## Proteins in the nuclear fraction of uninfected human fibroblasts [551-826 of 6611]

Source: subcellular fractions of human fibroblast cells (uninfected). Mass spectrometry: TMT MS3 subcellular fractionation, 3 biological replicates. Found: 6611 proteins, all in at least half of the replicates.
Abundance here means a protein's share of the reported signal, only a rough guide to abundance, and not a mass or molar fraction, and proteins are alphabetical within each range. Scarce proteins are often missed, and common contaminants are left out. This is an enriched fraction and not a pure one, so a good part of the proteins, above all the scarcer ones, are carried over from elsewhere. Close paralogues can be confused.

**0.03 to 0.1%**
ACAT1 (Acetyl-CoA acetyltransferase, mitochondrial): usual location: mitochondrion; ACTR3 (Actin-related protein 3): usual location: cytoplasm and cytoskeleton; ADNP (Activity-dependent neuroprotector homeobox protein): usual location: nucleus and chromosome; AIFM1 (Apoptosis-inducing factor 1, mitochondrial): usual location: mitochondrion and cytoplasm; ANKLE2 (Ankyrin repeat and LEM domain-containing protein 2): usual location: endoplasmic reticulum; AP2M1 (AP-2 complex subunit mu): usual location: cell membrane and membrane; AQR (RNA helicase aquarius): usual location: nucleus and nucleoplasm; ARPC3 (Actin-related protein 2/3 complex subunit 3): usual location: cytoplasm and cytoskeleton; ATP13A1 (Endoplasmic reticulum transmembrane helix translocase): usual location: endoplasmic reticulum; BAZ1A (Bromodomain adjacent to zinc finger domain protein 1A): usual location: nucleus; BMS1 (Ribosome biogenesis protein BMS1 homolog): usual location: nucleus and nucleolus; BOP1 (Ribosome biogenesis protein BOP1): usual location: nucleus and nucleolus; BTAF1 (TATA-binding protein-associated factor 172): usual location: nucleus; BUB3 (Mitotic checkpoint protein BUB3): usual location: nucleus and chromosome; CAPRIN1 (Caprin-1): usual location: cytoplasm and cytoplasmic ribonucleoprotein granule; CAV1 (Caveolin-1): usual location: Golgi and cell membrane.
CAVIN3 (Caveolae-associated protein 3): usual location: cytoplasm and membrane; CCDC47 (PAT complex subunit CCDC47): usual location: endoplasmic reticulum and rough endoplasmic reticulum membrane; CCT6A (T-complex protein 1 subunit zeta): usual location: cytoplasm; CDC42BPA (Serine/threonine-protein kinase MRCK alpha): usual location: cytoplasm and cell projection; CHAF1A (Chromatin assembly factor 1 subunit A): usual location: nucleus; CHAMP1 (Chromosome alignment-maintaining phosphoprotein 1): usual location: nucleus and chromosome; CHD1 (Chromodomain-helicase-DNA-binding protein 1): usual location: nucleus and cytoplasm; CHERP (Calcium homeostasis endoplasmic reticulum protein): usual location: cytoplasm and perinuclear region; CNN1 (Calponin-1); COL3A1 (Collagen alpha-1(III) chain): usual location: secreted and extracellular space; COL5A1 (Collagen alpha-1(V) chain): usual location: secreted and extracellular space; COPB1 (Coatomer subunit beta): usual location: cytoplasm and Golgi; COPB2 (Coatomer subunit beta'): usual location: cytoplasm and cytosol; COPG1 (Coatomer subunit gamma-1): usual location: cytoplasm and Golgi; CPSF6 (Cleavage and polyadenylation specificity factor subunit 6): usual location: nucleus and nucleoplasm; CRYBG1 (Beta/gamma crystallin domain-containing protein 1).
CS (Citrate synthase, mitochondrial): usual location: mitochondrion; CTCF (Transcriptional repressor CTCF): usual location: nucleus and nucleoplasm; CTNNB1 (Catenin beta-1): usual location: cytoplasm and nucleus; CTNNBL1 (Beta-catenin-like protein 1): usual location: nucleus and cytoplasm; CTR9 (RNA polymerase-associated protein CTR9 homolog): usual location: nucleus; CTSB (Cathepsin B): usual location: lysosome and melanosome; CUX1 (Homeobox protein cut-like 1): usual location: nucleus; CWF19L1 (CWF19-like protein 1); CYCS (Cytochrome c): usual location: mitochondrion; DDX47 (Probable ATP-dependent RNA helicase DDX47): usual location: nucleus and nucleolus; DES (Desmin): usual location: cytoplasm and myofibril; DHX30 (ATP-dependent RNA helicase DHX30): usual location: cytoplasm and mitochondrion; DHX38 (Pre-mRNA-splicing factor ATP-dependent RNA helicase PRP16): usual location: nucleus; DHX8 (ATP-dependent RNA helicase DHX8): usual location: nucleus; DLD (Dihydrolipoyl dehydrogenase, mitochondrial): usual location: mitochondrion and nucleus; DNAJC3 (DnaJ homolog subfamily C member 3): usual location: endoplasmic reticulum.
DNTTIP2 (Deoxynucleotidyltransferase terminal-interacting protein 2): usual location: nucleus and nucleolus; DOCK7 (Dedicator of cytokinesis protein 7): usual location: cell projection and axon; EBNA1BP2 (Probable rRNA-processing protein EBP2): usual location: nucleus and nucleolus; ECPAS (Proteasome adapter and scaffold protein ECM29): usual location: endoplasmic reticulum and endosome; EGFR (Epidermal growth factor receptor): usual location: cell membrane and endoplasmic reticulum; EIF3B (Eukaryotic translation initiation factor 3 subunit B): usual location: cytoplasm and stress granule; EIF3D (Eukaryotic translation initiation factor 3 subunit D): usual location: cytoplasm; EIF4A1 (Eukaryotic initiation factor 4A-I): usual location: cytoplasm and perinuclear region; EIF4A2 (Eukaryotic initiation factor 4A-II); EIF4B (Eukaryotic translation initiation factor 4B); ELAVL1 (ELAV-like protein 1): usual location: cytoplasm and nucleus; EPHA2 (Ephrin type-A receptor 2): usual location: cell membrane and cell projection; EPRS1 (Bifunctional glutamate/proline--tRNA ligase): usual location: cytoplasm and cytosol; EPS8 (Epidermal growth factor receptor kinase substrate 8): usual location: cytoplasm and cell cortex; ERBIN (Erbin): usual location: cell junction and hemidesmosome; ERP29 (Endoplasmic reticulum resident protein 29): usual location: endoplasmic reticulum and melanosome.
FAM120A (Constitutive coactivator of PPAR-gamma-like protein 1): usual location: cytoplasm and cell membrane; FARSB (Phenylalanine--tRNA ligase beta subunit): usual location: cytoplasm; FBN2 (Fibrillin-2): usual location: secreted and extracellular space; FEN1 (Flap endonuclease 1): usual location: nucleus and nucleolus; FLII (Protein flightless-1 homolog): usual location: nucleus and cytoplasm; FNDC3A (Fibronectin type-III domain-containing protein 3A): usual location: Golgi; GALNT2 (Polypeptide N-acetylgalactosaminyltransferase 2): usual location: Golgi and secreted; GMPS (GMP synthase [glutamine-hydrolyzing]): usual location: cytoplasm and cytosol; HEXB (Beta-hexosaminidase subunit beta): usual location: lysosome and cytoplasmic vesicle; HLTF (Helicase-like transcription factor): usual location: cytoplasm and nucleus; HNRNPLL (Heterogeneous nuclear ribonucleoprotein L-like); HSPA1B (Heat shock 70 kDa protein 1B): usual location: cytoplasm and cytoskeleton; HTATSF1 (17S U2 SnRNP complex component HTATSF1): usual location: nucleus and chromosome; ITPR3 (Inositol 1,4,5-trisphosphate-gated calcium channel ITPR3): usual location: endoplasmic reticulum and cytoplasmic vesicle; KIFC1 (Kinesin-like protein KIFC1): usual location: nucleus and cytoplasm; KPNB1 (Importin subunit beta-1): usual location: cytoplasm and nucleus.
KRR1 (KRR1 small subunit processome component homolog): usual location: nucleus and nucleolus; LARP7 (La-related protein 7): usual location: nucleus and nucleoplasm; LMAN1 (Protein ERGIC-53): usual location: endoplasmic reticulum and Golgi; LOXL2 (Lysyl oxidase homolog 2): usual location: secreted and extracellular space; LUC7L3 (Luc7-like protein 3): usual location: nucleus; MAD1L1 (Mitotic spindle assembly checkpoint protein MAD1): usual location: nucleus and chromosome; MCM3AP (Germinal-center associated nuclear protein): usual location: nucleus and nuclear pore complex; MTDH (Protein LYRIC): usual location: endoplasmic reticulum and nucleus; MYO18A (Unconventional myosin-XVIIIa): usual location: Golgi and cytoplasm; NCOR1 (Nuclear receptor corepressor 1): usual location: nucleus; NIFK (MKI67 FHA domain-interacting nucleolar phosphoprotein): usual location: nucleus and nucleolus; NT5E (5'-nucleotidase): usual location: cell membrane; NUP54 (Nucleoporin p54): usual location: nucleus and nuclear pore complex; OGT (UDP-N-acetylglucosamine--peptide N-acetylglucosaminyltransferase 110 kDa subunit): usual location: nucleus and cytoplasm; PCBP2 (Poly(rC)-binding protein 2): usual location: nucleus and cytoplasm; PCK2 (Phosphoenolpyruvate carboxykinase [GTP], mitochondrial): usual location: mitochondrion.
PDLIM5 (PDZ and LIM domain protein 5): usual location: postsynaptic density and presynapse; PLOD3 (Multifunctional procollagen lysine hydroxylase and glycosyltransferase LH3): usual location: rough endoplasmic reticulum and endoplasmic reticulum; PLS3 (Plastin-3): usual location: cytoplasm; PLXNB2 (Plexin-B2): usual location: cell membrane; POR (NADPH--cytochrome P450 reductase): usual location: endoplasmic reticulum; PRPF31 (U4/U6 small nuclear ribonucleoprotein Prp31): usual location: nucleus and cajal body; PSMA1 (Proteasome subunit alpha type-1): usual location: cytoplasm and nucleus; PSMC1 (26S proteasome regulatory subunit 4): usual location: cytoplasm and nucleus; PSMC5 (26S proteasome regulatory subunit 8): usual location: cytoplasm and nucleus; PSMD11 (26S proteasome non-ATPase regulatory subunit 11): usual location: nucleus and cytoplasm; PSMD12 (26S proteasome non-ATPase regulatory subunit 12); PSMD2 (26S proteasome non-ATPase regulatory subunit 2); PTPN13 (Tyrosine-protein phosphatase non-receptor type 13): usual location: cytoplasm and cytoskeleton; RACGAP1 (Rac GTPase-activating protein 1): usual location: nucleus and cytoplasm; RALY (RNA-binding protein Raly): usual location: nucleus; RB1 (Retinoblastoma-associated protein): usual location: nucleus and cytoplasm.
RBM17 (Splicing factor 45): usual location: nucleus; RBM26 (RNA-binding protein 26); RBM4 (RNA-binding protein 4): usual location: nucleus and nucleolus; RFC1 (Replication factor C subunit 1): usual location: nucleus; RNF213 (E3 ubiquitin-protein ligase RNF213): usual location: cytoplasm and cytosol; RPA1 (Replication protein A 70 kDa DNA-binding subunit): usual location: nucleus and pml body; RPL13A (Large ribosomal subunit protein uL13): usual location: cytoplasm; RPL23 (Large ribosomal subunit protein uL14): usual location: cytoplasm; RPL23A (Large ribosomal subunit protein uL23): usual location: cytoplasm and nucleus; RPL34 (Large ribosomal subunit protein eL34): usual location: cytoplasm and cytosol; RPL9 (Large ribosomal subunit protein uL6): usual location: cytoplasm; RPRD2 (Regulation of nuclear pre-mRNA domain-containing protein 2); RPS13 (Small ribosomal subunit protein uS15): usual location: cytoplasm and nucleus; RPS17 (Small ribosomal subunit protein eS17): usual location: cytoplasm and nucleus; RPS19 (Small ribosomal subunit protein eS19): usual location: cytoplasm and nucleus; RPS23 (Small ribosomal subunit protein uS12): usual location: cytoplasm and cytosol.
RPS24 (Small ribosomal subunit protein eS24): usual location: cytoplasm and nucleus; RPS8 (Small ribosomal subunit protein eS8): usual location: cytoplasm and membrane; RPSA (Small ribosomal subunit protein uS2): usual location: cell membrane and cytoplasm; RRP1B (Ribosomal RNA processing protein 1 homolog B): usual location: nucleus and nucleolus; RTN4 (Reticulon-4): usual location: endoplasmic reticulum and cell membrane; RUVBL1 (RuvB-like 1): usual location: nucleus and nucleoplasm; RUVBL2 (RuvB-like 2): usual location: nucleus and nucleoplasm; SAFB (Scaffold attachment factor B1): usual location: nucleus; SCP2 (Sterol carrier protein 2): usual location: peroxisome and cytoplasm; SERBP1 (SERPINE1 mRNA-binding protein 1): usual location: cytoplasm and nucleus; SF3A2 (Splicing factor 3A subunit 2): usual location: nucleus; SLC25A4 (ADP/ATP translocase 1): usual location: mitochondrion and membrane; SNRPA (U1 small nuclear ribonucleoprotein A): usual location: nucleus; SNRPA1 (U2 small nuclear ribonucleoprotein A'): usual location: nucleus; SNRPD2 (Small nuclear ribonucleoprotein Sm D2): usual location: cytoplasm and cytosol; SPATS2L (SPATS2-like protein): usual location: cytoplasm and nucleus.
SPEN (Msx2-interacting protein): usual location: nucleus; SRP68 (Signal recognition particle subunit SRP68): usual location: cytoplasm and nucleus; SRSF11 (Serine/arginine-rich splicing factor 11): usual location: nucleus; SRSF4 (Serine/arginine-rich splicing factor 4): usual location: nucleus; SUN2 (SUN domain-containing protein 2): usual location: nucleus and endosome membrane; TASOR (Protein TASOR): usual location: nucleus and chromosome; THOC1 (THO complex subunit 1): usual location: nucleus and nucleoplasm; TMED10 (Transmembrane emp24 domain-containing protein 10): usual location: endoplasmic reticulum and Golgi; TMEM43 (Transmembrane protein 43): usual location: endoplasmic reticulum and nucleus; TMTC3 (Protein O-mannosyl-transferase TMTC3): usual location: membrane and endoplasmic reticulum; TNS1 (Tensin-1): usual location: cell surface and cell junction; TPM3 (Tropomyosin alpha-3 chain): usual location: cytoplasm and cytoskeleton; TRA2B (Transformer-2 protein homolog beta): usual location: nucleus; TRIO (Triple functional domain protein): usual location: cytoplasm and cell projection; TRIOBP (TRIO and F-actin-binding protein): usual location: nucleus and cytoplasm; U2AF1 (Splicing factor U2AF 35 kDa subunit): usual location: nucleus.
UBR4 (E3 ubiquitin-protein ligase UBR4): usual location: cytoplasm and cytoskeleton; UFL1 (E3 UFM1-protein ligase 1): usual location: endoplasmic reticulum and cytoplasm; UQCRC1 (Cytochrome b-c1 complex subunit 1, mitochondrial): usual location: mitochondrion; UTP4 (U3 small nucleolar RNA-associated protein 4 homolog): usual location: nucleus and nucleolus; WBP11 (WW domain-binding protein 11): usual location: nucleus and cytoplasm; WDR43 (WD repeat-containing protein 43): usual location: nucleus and nucleolus; XAB2 (Pre-mRNA-splicing factor SYF1): usual location: nucleus; YWHAE (14-3-3 protein epsilon): usual location: nucleus and cytoplasm.

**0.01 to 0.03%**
ABCE1 (ATP-binding cassette sub-family E member 1): usual location: cytoplasm and mitochondrion; ACAA2 (3-ketoacyl-CoA thiolase, mitochondrial): usual location: mitochondrion; AFG3L2 (Mitochondrial inner membrane m-AAA protease component AFG3L2): usual location: mitochondrion; AGPS (Alkyldihydroxyacetonephosphate synthase, peroxisomal): usual location: peroxisome; ARHGEF2 (Rho guanine nucleotide exchange factor 2): usual location: cytoplasm and cytoskeleton; ARPC2 (Actin-related protein 2/3 complex subunit 2): usual location: cytoplasm and cytoskeleton; ATP5F1C (ATP synthase F(1) complex subunit gamma, mitochondrial): usual location: mitochondrion; ATP5PD (ATP synthase peripheral stalk subunit d, mitochondrial): usual location: mitochondrion; CD109 (CD109 antigen): usual location: cell membrane; CDC42BPB (Serine/threonine-protein kinase MRCK beta): usual location: cytoplasm and cell membrane; CDC73 (Parafibromin): usual location: nucleus; CDKN2AIP (CDKN2A-interacting protein): usual location: nucleus and nucleoplasm; COL5A2 (Collagen alpha-2(V) chain): usual location: secreted and extracellular space; COPS4 (COP9 signalosome complex subunit 4): usual location: cytoplasm and nucleus; CPSF2 (Cleavage and polyadenylation specificity factor subunit 2): usual location: nucleus; CPSF7 (Cleavage and polyadenylation specificity factor subunit 7): usual location: nucleus and cytoplasm; CREBBP (CREB-binding protein): usual location: cytoplasm and nucleus.
CRTAP (Cartilage-associated protein): usual location: secreted and extracellular space; CSTF2T (Cleavage stimulation factor subunit 2 tau variant): usual location: nucleus; CSTF3 (Cleavage stimulation factor subunit 3): usual location: nucleus; DBN1 (Drebrin): usual location: cytoplasm and cell projection; DCTN1 (Dynactin subunit 1): usual location: cytoplasm and cytoskeleton; DLG5 (Disks large homolog 5): usual location: cell junction and cell membrane; DNM2 (Dynamin-2): usual location: cytoplasm and cytoskeleton; ECHS1 (Enoyl-CoA hydratase, mitochondrial): usual location: mitochondrion; EHD1 (EH domain-containing protein 1): usual location: recycling endosome membrane and early endosome membrane; EIF3L (Eukaryotic translation initiation factor 3 subunit L): usual location: cytoplasm; EIF5B (Eukaryotic translation initiation factor 5B): usual location: cytoplasm; EMD (Emerin): usual location: nucleus; ENAH (Protein enabled homolog): usual location: cytoplasm and cytoskeleton; ENPP1 (Ectonucleotide pyrophosphatase/phosphodiesterase family member 1): usual location: cell membrane and basolateral cell membrane; EPS15L1 (Epidermal growth factor receptor substrate 15-like 1): usual location: cell membrane and nucleus; ERH (Enhancer of rudimentary homolog): usual location: nucleus; ERLIN1 (Erlin-1): usual location: endoplasmic reticulum.
FKBP4 (Peptidyl-prolyl cis-trans isomerase FKBP4): usual location: cytoplasm and cytosol; GATAD2A (Transcriptional repressor p66-alpha): usual location: nucleus and chromosome; GOLGA3 (Golgin subfamily A member 3): usual location: cytoplasm and Golgi; GTF3C4 (General transcription factor 3C polypeptide 4): usual location: nucleus; HK2 (Hexokinase-2): usual location: mitochondrion and cytoplasm; HMGA1 (High mobility group protein HMG-I/HMG-Y): usual location: nucleus and chromosome; HSPH1 (Heat shock protein 105 kDa): usual location: cytoplasm; IK (Protein Red): usual location: nucleus and nucleoplasm; IRF2BP1 (Interferon regulatory factor 2-binding protein 1): usual location: nucleus; ITGA1 (Integrin alpha-1): usual location: membrane; LAMB2 (Laminin subunit beta-2): usual location: secreted and extracellular space; LARP1 (La-related protein 1): usual location: cytoplasm and cytoplasmic granule; LASP1 (LIM and SH3 domain protein 1): usual location: cytoplasm and cell cortex; LETM1 (Mitochondrial proton/calcium exchanger protein): usual location: mitochondrion; LIG1 (DNA ligase 1): usual location: nucleus; LTBP1 (Latent-transforming growth factor beta-binding protein 1): usual location: secreted and extracellular space; MYH14 (Myosin-14).
MYO5A (Unconventional myosin-Va); MYPN (Myopalladin): usual location: cytoplasm and nucleus; NBAS (NBAS subunit of NRZ tethering complex): usual location: cytoplasm and endoplasmic reticulum; NBN (Nibrin): usual location: nucleus and chromosome; NELFE (Negative elongation factor E): usual location: nucleus and chromosome; NSF (Vesicle-fusing ATPase): usual location: cytoplasm; NUP160 (Nuclear pore complex protein Nup160): usual location: nucleus and nuclear pore complex; NXF1 (Nuclear RNA export factor 1): usual location: nucleus and nucleoplasm; OAT (Ornithine aminotransferase, mitochondrial): usual location: mitochondrion; PAF1 (RNA polymerase II-associated factor 1 homolog): usual location: nucleus; PARN (Poly(A)-specific ribonuclease PARN): usual location: nucleus and cytoplasm; PLRG1 (Pleiotropic regulator 1): usual location: nucleus; POGLUT3 (Protein O-glucosyltransferase 3): usual location: endoplasmic reticulum; POGZ (Pogo transposable element with ZNF domain): usual location: nucleus and chromosome; PPP1CA (Serine/threonine-protein phosphatase PP1-alpha catalytic subunit): usual location: cytoplasm and nucleus; PPP2R1A (Serine/threonine-protein phosphatase 2A 65 kDa regulatory subunit A alpha isoform): usual location: cytoplasm and nucleus; PSMC2 (26S proteasome regulatory subunit 7): usual location: cytoplasm.
PSMC4 (26S proteasome regulatory subunit 6B): usual location: cytoplasm and nucleus; PSMC6 (26S proteasome regulatory subunit 10B): usual location: cytoplasm and nucleus; PSMD3 (26S proteasome non-ATPase regulatory subunit 3); PSME3 (Proteasome activator complex subunit 3): usual location: nucleus and cytoplasm; PTK7 (Inactive tyrosine-protein kinase 7): usual location: membrane and cell junction; RAB7A (Ras-related protein Rab-7a): usual location: cytoplasmic vesicle and phagosome membrane; RBM10 (RNA-binding protein 10): usual location: nucleus; RBM3 (RNA-binding protein 3): usual location: nucleus and cytoplasm; RFC4 (Replication factor C subunit 4): usual location: nucleus; RNMT (mRNA cap guanine-N(7) methyltransferase): usual location: nucleus; ROCK1 (Rho-associated protein kinase 1): usual location: cytoplasm and cytoskeleton; RPL18A (Large ribosomal subunit protein eL20): usual location: cytoplasm; RPL24 (Large ribosomal subunit protein eL24): usual location: cytoplasm; RPL30 (Large ribosomal subunit protein eL30): usual location: cytoplasm; RPL35A (Large ribosomal subunit protein eL33): usual location: cytoplasm; RPS10 (Small ribosomal subunit protein eS10): usual location: cytoplasm and nucleus; RPS11 (Small ribosomal subunit protein uS17): usual location: cytoplasm and nucleus.
RPS16 (Small ribosomal subunit protein uS9): usual location: cytoplasm and nucleus; RPS7 (Small ribosomal subunit protein eS7): usual location: cytoplasm and cytoskeleton; RRP1 (Ribosomal RNA processing protein 1 homolog A): usual location: nucleus and nucleolus; RSU1 (Ras suppressor protein 1); SCAF11 (Protein SCAF11): usual location: nucleus; SH3BP4 (SH3 domain-binding protein 4): usual location: membrane and clathrin-coated pit; SKIC3 (Superkiller complex protein 3): usual location: cytoplasm and nucleus; SLIT2 (Slit homolog 2 protein): usual location: secreted; SMU1 (WD40 repeat-containing protein SMU1): usual location: cytoplasm and nucleus; SQOR (Sulfide:quinone oxidoreductase, mitochondrial): usual location: mitochondrion; TSR1 (Pre-rRNA-processing protein TSR1 homolog): usual location: nucleus and nucleolus; UBA2 (SUMO-activating enzyme subunit 2): usual location: cytoplasm and nucleus; UBAP2L (Ubiquitin-associated protein 2-like): usual location: nucleus and chromosome; UGDH (UDP-glucose 6-dehydrogenase); UQCRC2 (Cytochrome b-c1 complex subunit 2, mitochondrial): usual location: mitochondrion; WDR36 (WD repeat-containing protein 36): usual location: nucleus and nucleolus; WDR75 (WD repeat-containing protein 75): usual location: nucleus and nucleolus.
WIZ (Protein Wiz): usual location: nucleus; XPO5 (Exportin-5): usual location: nucleus and cytoplasm; YARS1 (Tyrosine--tRNA ligase, cytoplasmic): usual location: cytoplasm and nucleus; ZMPSTE24 (CAAX prenyl protease 1 homolog): usual location: endoplasmic reticulum and nucleus; ZMYND8 (MYND-type zinc finger-containing chromatin reader ZMYND8): usual location: nucleus and chromosome; ZYX (Zyxin): usual location: cytoplasm and cytoskeleton.